== Serum energy metabolites in human sepsis-induced direct ARDS versus healthy controls ==

Serum from adults with ARDS caused by pneumonia-related sepsis (direct ARDS) was compared with serum from healthy health-screening adults of similar age and sex. Patient samples were drawn within 48 hours of intensive care admission. A targeted LC-MS/MS panel covered glycolysis, the citric acid cycle and the pentose phosphate pathway.

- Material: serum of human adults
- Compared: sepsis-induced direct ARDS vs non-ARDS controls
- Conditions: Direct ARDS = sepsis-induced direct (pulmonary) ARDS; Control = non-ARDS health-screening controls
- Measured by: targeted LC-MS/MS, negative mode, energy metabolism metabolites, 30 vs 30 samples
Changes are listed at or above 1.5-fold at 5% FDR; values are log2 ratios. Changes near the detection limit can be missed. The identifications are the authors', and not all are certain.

Of 16 compounds tested, 1 was higher and none lower in “Direct ARDS” than in “Control”.

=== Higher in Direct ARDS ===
Glucose: +0.8, 26/30 agree, q=0.0001.

Higher serum glucose is common in critical illness, from stress hyperglycaemia or intravenous glucose. Because the controls are healthy people, the difference reflects sepsis and intensive care as a whole and not lung injury specifically.